## ppp2cb (Serine/threonine-protein phosphatase) in Xenopus tropicalis

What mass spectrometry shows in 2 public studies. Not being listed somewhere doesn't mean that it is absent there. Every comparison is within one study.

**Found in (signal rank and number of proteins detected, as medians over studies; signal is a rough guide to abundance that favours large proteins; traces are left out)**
  toe tip with claw: rank 1000 of 2100 (1 study)
  toe tip: rank 1200 of 2300 (1 study)
  back skin: rank 1300 of 2100 (1 study)

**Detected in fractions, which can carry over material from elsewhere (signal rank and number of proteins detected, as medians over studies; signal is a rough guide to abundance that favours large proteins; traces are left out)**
  skin, stratum corneum: rank 280 of 1200 (1 study)